## Drosophila melanogaster Probable 6-phosphogluconolactonase (Pgls) [Q9VZ64]

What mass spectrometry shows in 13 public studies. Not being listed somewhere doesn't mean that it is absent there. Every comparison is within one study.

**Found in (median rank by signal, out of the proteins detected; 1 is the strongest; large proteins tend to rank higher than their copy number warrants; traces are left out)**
* preblastoderm embryo extract [rank 530 of 2500 (1 study)]
* prepupa [rank 940 of 6900 (1 study)]
* S2R+ cells [rank 900 of 4200 (1 study)]
* testis [rank 1100 of 5700 (1 study)]
* midgut [rank 720 of 2400 (1 study)]
* head [rank 1200 of 5300 (3 studies, 680 to 1700)]
* larva [rank 1300 of 5100 (2 studies, 910 to 1700)]
* whole body [rank 1100 of 3100 (3 studies, 1000 to 1300)]
* S2 cells (Drosophila melanogaster with Cricket paralysis virus) [rank 940 of 1400 (1 study)]

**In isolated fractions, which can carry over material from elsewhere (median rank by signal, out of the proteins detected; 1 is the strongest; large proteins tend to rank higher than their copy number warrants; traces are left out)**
* L2-4 cells, cytoplasm [rank 750 of 3300 (1 study)]

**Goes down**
* fat body of third instar Drosophila melanogaster larvae; POLγ exonuclease-deficient mtDNA mutator vs tamas wild-type control: 1.6× (n=4)
* whole third instar Drosophila melanogaster larvae; POLγ exonuclease-deficient mtDNA mutator vs tamas wild-type control: 1.5× (n=4)